Title: Sus scrofa SRFBP1 serum response factor binding protein 1

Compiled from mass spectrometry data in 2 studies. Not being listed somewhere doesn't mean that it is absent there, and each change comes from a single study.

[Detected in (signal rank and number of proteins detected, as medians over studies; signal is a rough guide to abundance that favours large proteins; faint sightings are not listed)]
left atrium [rank 1000 of 5200 (1 study)]
right ventricle [rank 2800 of 5000 (1 study)]
right atrium [rank 3300 of 5200 (1 study)]
pancreatic ductal organoids [rank 4600 of 8300 (1 study)]